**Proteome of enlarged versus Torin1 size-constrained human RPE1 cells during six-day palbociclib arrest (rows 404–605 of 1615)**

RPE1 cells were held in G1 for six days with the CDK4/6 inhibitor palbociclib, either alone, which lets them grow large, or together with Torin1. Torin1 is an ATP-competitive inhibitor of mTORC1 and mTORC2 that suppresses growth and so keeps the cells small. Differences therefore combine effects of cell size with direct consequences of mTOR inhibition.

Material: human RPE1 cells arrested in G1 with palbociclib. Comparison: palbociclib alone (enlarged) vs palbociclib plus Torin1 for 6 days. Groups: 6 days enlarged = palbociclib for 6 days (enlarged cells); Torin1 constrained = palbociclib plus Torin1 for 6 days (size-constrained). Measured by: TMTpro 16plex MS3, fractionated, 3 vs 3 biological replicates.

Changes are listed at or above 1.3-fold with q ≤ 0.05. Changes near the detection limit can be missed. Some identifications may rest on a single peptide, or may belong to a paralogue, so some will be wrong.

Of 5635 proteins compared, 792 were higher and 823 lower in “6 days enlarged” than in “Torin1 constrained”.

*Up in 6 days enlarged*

| gene name | description | fold change | consistent replicates |
| --- | --- | --- | --- |
| MXRA7 | Matrix-remodeling-associated protein 7 | 1.7× | 3/3 |
| ITPK1 | Inositol-tetrakisphosphate 1-kinase | 1.7× | 3/3 |
| DGKA | Diacylglycerol kinase alpha | 1.7× | 3/3 |
| PPIC | Peptidyl-prolyl cis-trans isomerase C | 1.7× | 3/3 |
| SEPTIN6 | Septin-6 | 1.7× | 3/3 |
| DHFR2 | Dihydrofolate reductase 2, mitochondrial | 1.7× | 3/3 |
| NSDHL | Sterol-4-alpha-carboxylate 3-dehydrogenase, decarboxylating | 1.7× | 3/3 |
| DUSP3 | Dual specificity protein phosphatase 3 | 1.7× | 3/3 |
| PKP2 | Plakophilin-2 | 1.7× | 3/3 |
| PAAT | ATPase PAAT | 1.7× | 3/3 |
| DHRS7B | Dehydrogenase/reductase SDR family member 7B | 1.7× | 3/3 |
| LDHB | L-lactate dehydrogenase B chain | 1.7× | 3/3 |
| DNAJC1 | DnaJ homolog subfamily C member 1 | 1.7× | 3/3 |
| MPPE1 | Metallophosphoesterase 1 | 1.7× | 3/3 |
| BMP2K | BMP-2-inducible protein kinase | 1.7× | 3/3 |
| WDCP | WD repeat and coiled-coil-containing protein | 1.7× | 3/3 |
| NQO1 | NAD(P)H dehydrogenase [quinone] 1 | 1.7× | 3/3 |
| VMP1 | Vacuole membrane protein 1 | 1.7× | 3/3 |
| CCNDBP1 | Cyclin-D1-binding protein 1 | 1.7× | 3/3 |
| CIP2A | Protein CIP2A | 1.7× | 3/3 |
| VPS72 | Vacuolar protein sorting-associated protein 72 homolog | 1.7× | 3/3 |
| HACD3 | Very-long-chain (3R)-3-hydroxyacyl-CoA dehydratase 3 | 1.7× | 3/3 |
| MAP2 | Microtubule-associated protein 2 | 1.7× | 3/3 |
| PBLD | Phenazine biosynthesis-like domain-containing protein | 1.7× | 3/3 |
| TIGAR | Fructose-2,6-bisphosphatase TIGAR | 1.7× | 3/3 |
| IFIT3 | Interferon-induced protein with tetratricopeptide repeats 3 | 1.7× | 3/3 |
| LDB1 | LIM domain-binding protein 1 | 1.7× | 3/3 |
| SAR1A | Small COPII coat GTPase SAR1A | 1.7× | 3/3 |
| AK1 | Adenylate kinase isoenzyme 1 | 1.7× | 3/3 |
| ENAH | Protein enabled homolog | 1.7× | 3/3 |
| IDH2 | Isocitrate dehydrogenase [NADP], mitochondrial | 1.7× | 3/3 |
| GPC1 | Glypican-1 | 1.7× | 3/3 |
| SPR | Sepiapterin reductase | 1.7× | 3/3 |
| PDE1C | Dual specificity calcium/calmodulin-dependent 3',5'-cyclic nucleotide phosphodiesterase 1C | 1.7× | 3/3 |
| TRAFD1 | TRAF-type zinc finger domain-containing protein 1 | 1.7× | 3/3 |
| ZNF185 | Zinc finger protein 185 | 1.7× | 3/3 |
| LPXN | Leupaxin | 1.7× | 3/3 |
| RABIF | Guanine nucleotide exchange factor MSS4 | 1.7× | 3/3 |
| NAA38 | N-alpha-acetyltransferase 38, NatC auxiliary subunit | 1.7× | 3/3 |
| HAUS7 | HAUS augmin-like complex subunit 7 | 1.7× | 3/3 |
| FSTL1 | Follistatin-related protein 1 | 1.7× | 3/3 |
| CSPG4 | Chondroitin sulfate proteoglycan 4 | 1.7× | 3/3 |
| GAPDH | Glyceraldehyde-3-phosphate dehydrogenase | 1.7× | 3/3 |
| COL5A2 | Collagen alpha-2(V) chain | 1.7× | 3/3 |
| ORAI1 | Calcium release-activated calcium channel protein 1 | 1.7× | 3/3 |
| CWF19L2 | CWF19-like protein 2 | 1.7× | 3/3 |
| SGPP1 | Sphingosine-1-phosphate phosphatase 1 | 1.7× | 3/3 |
| UGP2 | UTP--glucose-1-phosphate uridylyltransferase | 1.7× | 3/3 |
| FADS2 | Acyl-CoA 6-desaturase | 1.7× | 3/3 |
| B2M | Beta-2-microglobulin | 1.7× | 3/3 |
| S100A16 | Protein S100-A16 | 1.7× | 3/3 |
| GLIPR1 | Glioma pathogenesis-related protein 1 | 1.7× | 3/3 |
| HTRA1 | Serine protease HTRA1 | 1.7× | 3/3 |
| EPG5 | Ectopic P granules protein 5 homolog | 1.6× | 3/3 |
| ANXA6 | Annexin A6 | 1.6× | 3/3 |
| PYGL | Glycogen phosphorylase, liver form | 1.6× | 3/3 |
| S100A13 | Protein S100-A13 | 1.6× | 3/3 |
| STAT1 | Signal transducer and activator of transcription 1-alpha/beta | 1.6× | 3/3 |
| USP35 | Ubiquitin carboxyl-terminal hydrolase 35 | 1.6× | 3/3 |
| MTSS2 | Protein MTSS 2 | 1.6× | 3/3 |
| ARL2BP | ADP-ribosylation factor-like protein 2-binding protein | 1.6× | 3/3 |
| STAT3 | Signal transducer and activator of transcription 3 | 1.6× | 3/3 |
| DERA | Deoxyribose-phosphate aldolase | 1.6× | 3/3 |
| STIM1 | Stromal interaction molecule 1 | 1.6× | 3/3 |
| ORMDL2 | ORM1-like protein 2 | 1.6× | 3/3 |
| GGT7 | Glutathione hydrolase 7 | 1.6× | 3/3 |
| STIM2 | Stromal interaction molecule 2 | 1.6× | 3/3 |
| UCHL3 | Ubiquitin carboxyl-terminal hydrolase isozyme L3 | 1.6× | 3/3 |
| IDUA | Alpha-L-iduronidase | 1.6× | 3/3 |
| HLA-B | HLA class I histocompatibility antigen, B alpha chain | 1.6× | 3/3 |
| NAA40 | N-alpha-acetyltransferase 40 | 1.6× | 3/3 |
| HSD17B12 | Very-long-chain 3-oxoacyl-CoA reductase | 1.6× | 3/3 |
| MAP2K3 | Dual specificity mitogen-activated protein kinase kinase 3 | 1.6× | 3/3 |
| SHROOM3 | Protein Shroom3 | 1.6× | 3/3 |
| ALDOA | Fructose-bisphosphate aldolase A | 1.6× | 3/3 |
| PTRHD1 | Putative peptidyl-tRNA hydrolase PTRHD1 | 1.6× | 3/3 |
| FDPS | Farnesyl pyrophosphate synthase | 1.6× | 3/3 |
| PGRMC1 | Membrane-associated progesterone receptor component 1 | 1.6× | 3/3 |
| RNF114 | E3 ubiquitin-protein ligase RNF114 | 1.6× | 3/3 |
| RDH11 | Retinol dehydrogenase 11 | 1.6× | 3/3 |
| PPP2R1B | Serine/threonine-protein phosphatase 2A 65 kDa regulatory subunit A beta isoform | 1.6× | 3/3 |
| TBC1D8B | TBC1 domain family member 8B | 1.6× | 3/3 |
| GMPR | GMP reductase 1 | 1.6× | 3/3 |
| SERPINE1 | Plasminogen activator inhibitor 1 | 1.6× | 3/3 |
| FEN1 | Flap endonuclease 1 | 1.6× | 3/3 |
| AHCY | Adenosylhomocysteinase | 1.6× | 3/3 |
| CTPS1 | CTP synthase 1 | 1.6× | 3/3 |
| USP30 | Ubiquitin carboxyl-terminal hydrolase 30 | 1.6× | 3/3 |
| SPRING1 | SREBP regulating gene protein | 1.6× | 3/3 |
| VCL | Vinculin | 1.6× | 3/3 |
| CXorf38 | Uncharacterized protein CXorf38 | 1.6× | 3/3 |
| PEA15 | Astrocytic phosphoprotein PEA-15 | 1.6× | 3/3 |
| GSDMD | Gasdermin-D | 1.6× | 3/3 |
| DSE | Dermatan-sulfate epimerase | 1.6× | 3/3 |
| FBN1 | Fibrillin-1 | 1.6× | 3/3 |
| PALS1 | Protein PALS1 | 1.6× | 3/3 |
| HLA-C | HLA class I histocompatibility antigen, C alpha chain | 1.6× | 3/3 |
| CAT | Catalase | 1.6× | 3/3 |
| AHCYL1 | S-adenosylhomocysteine hydrolase-like protein 1 | 1.6× | 3/3 |
| RASSF8 | Ras association domain-containing protein 8 | 1.6× | 3/3 |
| UBAP2 | Ubiquitin-associated protein 2 | 1.6× | 3/3 |

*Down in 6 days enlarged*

| gene | protein name | fold change | consistent replicates |
| --- | --- | --- | --- |
| PHLDA1 | Pleckstrin homology-like domain family A member 1 | 1.6× | 3/3 |
| TARS2 | Threonine--tRNA ligase, mitochondrial | 1.6× | 3/3 |
| SUMF2 | Inactive C-alpha-formylglycine-generating enzyme 2 | 1.6× | 3/3 |
| UTP3 | Something about silencing protein 10 | 1.6× | 3/3 |
| HINT2 | Adenosine 5'-monophosphoramidase HINT2 | 1.6× | 3/3 |
| HS1BP3 | HCLS1-binding protein 3 | 1.6× | 3/3 |
| E2F4 | Transcription factor E2F4 | 1.6× | 3/3 |
| CPQ | Carboxypeptidase Q | 1.6× | 3/3 |
| VAMP5 | Vesicle-associated membrane protein 5 | 1.6× | 3/3 |
| ANP32E | Acidic leucine-rich nuclear phosphoprotein 32 family member E | 1.6× | 3/3 |
| FOXK1 | Forkhead box protein K1 | 1.6× | 3/3 |
| DCAF13 | DDB1- and CUL4-associated factor 13 | 1.6× | 3/3 |
| CHCHD2P9 | Putative coiled-coil-helix-coiled-coil-helix domain-containing protein CHCHD2P9, mitochondrial | 1.6× | 3/3 |
| TIMM21 | Mitochondrial import inner membrane translocase subunit Tim21 | 1.6× | 3/3 |
| FBL | rRNA 2'-O-methyltransferase fibrillarin | 1.6× | 3/3 |
| ATM | Serine-protein kinase ATM | 1.6× | 3/3 |
| SMARCAD1 | SWI/SNF-related matrix-associated actin-dependent regulator of chromatin subfamily A containing DEAD/H box 1 | 1.6× | 3/3 |
| BCS1L | Mitochondrial chaperone BCS1 | 1.6× | 3/3 |
| RGS20 | Regulator of G-protein signaling 20 | 1.6× | 3/3 |
| VCAN | Versican core protein | 1.6× | 3/3 |
| NUCKS1 | Nuclear ubiquitous casein and cyclin-dependent kinase substrate 1 | 1.6× | 3/3 |
| ACOT8 | Acyl-coenzyme A thioesterase 8 | 1.6× | 3/3 |
| MMUT | Methylmalonyl-CoA mutase, mitochondrial | 1.6× | 3/3 |
| GABPB1 | GA-binding protein subunit beta-1 | 1.6× | 3/3 |
| PTGR2 | Prostaglandin reductase 2 | 1.6× | 3/3 |
| LENG8 | Leukocyte receptor cluster member 8 | 1.6× | 3/3 |
| RBM39 | RNA-binding protein 39 | 1.6× | 3/3 |
| EMG1 | Ribosomal RNA small subunit methyltransferase NEP1 | 1.6× | 3/3 |
| SACS | Sacsin | 1.6× | 3/3 |
| MIX23 | Protein MIX23 | 1.6× | 3/3 |
| PRCC | Proline-rich protein PRCC | 1.6× | 3/3 |
| HMGB1P1 | High mobility group protein B1-like 1 | 1.6× | 3/3 |
| SPRED1 | Sprouty-related, EVH1 domain-containing protein 1 | 1.6× | 3/3 |
| BMI1 | Polycomb complex protein BMI-1 | 1.6× | 3/3 |
| SP1 | Transcription factor Sp1 | 1.6× | 3/3 |
| MDP1 | Magnesium-dependent phosphatase 1 | 1.6× | 3/3 |
| GAA | Lysosomal alpha-glucosidase | 1.6× | 3/3 |
| COQ8B | Atypical kinase COQ8B, mitochondrial | 1.6× | 3/3 |
| CHMP2A | Charged multivesicular body protein 2a | 1.6× | 3/3 |
| CTBS | Di-N-acetylchitobiase | 1.6× | 3/3 |
| HP1BP3 | Heterochromatin protein 1-binding protein 3 | 1.6× | 3/3 |
| TPP1 | Tripeptidyl-peptidase 1 | 1.6× | 3/3 |
| MICU2 | Calcium uptake protein 2, mitochondrial | 1.6× | 3/3 |
| VAC14 | Protein VAC14 homolog | 1.6× | 3/3 |
| ARMC10 | Armadillo repeat-containing protein 10 | 1.6× | 3/3 |
| GTF3C2 | General transcription factor 3C polypeptide 2 | 1.6× | 3/3 |
| NHP2 | H/ACA ribonucleoprotein complex subunit 2 | 1.6× | 3/3 |
| CXXC1 | CXXC-type zinc finger protein 1 | 1.6× | 3/3 |
| PUS7 | Pseudouridylate synthase 7 homolog | 1.6× | 3/3 |
| H3C1 | Histone H3.1 | 1.6× | 3/3 |
| PAM16 | Mitochondrial import inner membrane translocase subunit TIM16 | 1.6× | 3/3 |
| GNB1L | Guanine nucleotide-binding protein subunit beta-like protein 1 | 1.6× | 3/3 |
| CD81 | CD81 antigen | 1.6× | 3/3 |
| NSMCE1 | Non-structural maintenance of chromosomes element 1 homolog | 1.6× | 3/3 |
| NDUFAF4 | NADH dehydrogenase [ubiquinone] 1 alpha subcomplex assembly factor 4 | 1.6× | 3/3 |
| RYBP | RING1 and YY1-binding protein | 1.6× | 3/3 |
| SYF2 | Pre-mRNA-splicing factor SYF2 | 1.6× | 3/3 |
| HNRNPDL | Heterogeneous nuclear ribonucleoprotein D-like | 1.6× | 3/3 |
| TMSB4X | Thymosin beta-4 | 1.6× | 3/3 |
| SEC11C | Signal peptidase complex catalytic subunit SEC11C | 1.6× | 3/3 |
| NFX1 | Transcriptional repressor NF-X1 | 1.6× | 3/3 |
| FSD1 | Fibronectin type III and SPRY domain-containing protein 1 | 1.6× | 3/3 |
| MPHOSPH10 | U3 small nucleolar ribonucleoprotein protein MPP10 | 1.6× | 3/3 |
| INPP5F | Phosphatidylinositide phosphatase SAC2 | 1.6× | 3/3 |
| MYADM | Myeloid-associated differentiation marker | 1.6× | 3/3 |
| DKC1 | H/ACA ribonucleoprotein complex subunit DKC1 | 1.6× | 3/3 |
| GUSB | Beta-glucuronidase | 1.6× | 3/3 |
| UBR2 | E3 ubiquitin-protein ligase UBR2 | 1.6× | 3/3 |
| ZC2HC1A | Zinc finger C2HC domain-containing protein 1A | 1.6× | 3/3 |
| MPG | DNA-3-methyladenine glycosylase | 1.6× | 3/3 |
| ACSF3 | Malonate--CoA ligase ACSF3, mitochondrial | 1.6× | 3/3 |
| ZNRD2 | Protein ZNRD2 | 1.6× | 3/3 |
| PPP4R2 | Serine/threonine-protein phosphatase 4 regulatory subunit 2 | 1.6× | 3/3 |
| SUMO2 | Small ubiquitin-related modifier 2 | 1.6× | 3/3 |
| HDGF | Hepatoma-derived growth factor | 1.6× | 3/3 |
| TPM4 | Tropomyosin alpha-4 chain | 1.6× | 3/3 |
| CARS2 | Probable cysteine--tRNA ligase, mitochondrial | 1.6× | 3/3 |
| EBNA1BP2 | Probable rRNA-processing protein EBP2 | 1.5× | 3/3 |
| NUP35 | Nucleoporin NUP35 | 1.5× | 3/3 |
| RBM15B | Putative RNA-binding protein 15B | 1.5× | 3/3 |
| MORC2 | ATPase MORC2 | 1.5× | 3/3 |
| HDAC2 | Histone deacetylase 2 | 1.5× | 3/3 |
| KRR1 | KRR1 small subunit processome component homolog | 1.5× | 3/3 |
| DOP1B | Protein DOP1B | 1.5× | 3/3 |
| GTF3C3 | General transcription factor 3C polypeptide 3 | 1.5× | 3/3 |
| NR2C2AP | Nuclear receptor 2C2-associated protein | 1.5× | 3/3 |
| UTP4 | U3 small nucleolar RNA-associated protein 4 homolog | 1.5× | 3/3 |
| ERCC4 | DNA repair endonuclease XPF | 1.5× | 3/3 |
| RNGTT | mRNA-capping enzyme | 1.5× | 3/3 |
| GNL3 | Guanine nucleotide-binding protein-like 3 | 1.5× | 3/3 |
| LIX1L | LIX1-like protein | 1.5× | 3/3 |
| PALS2 | Protein PALS2 | 1.5× | 3/3 |
| DNTTIP2 | Deoxynucleotidyltransferase terminal-interacting protein 2 | 1.5× | 3/3 |
| GPATCH8 | G patch domain-containing protein 8 | 1.5× | 3/3 |
| PRMT2 | Protein arginine N-methyltransferase 2 | 1.5× | 3/3 |
| ANK3 | Ankyrin-3 | 1.5× | 3/3 |
| IWS1 | Protein IWS1 homolog | 1.5× | 3/3 |
| AFAP1 | Actin filament-associated protein 1 | 1.5× | 3/3 |
| CHLSN | Protein cholesin | 1.5× | 3/3 |
| PSIP1 | PC4 and SFRS1-interacting protein | 1.5× | 3/3 |
| CD2BP2 | CD2 antigen cytoplasmic tail-binding protein 2 | 1.5× | 3/3 |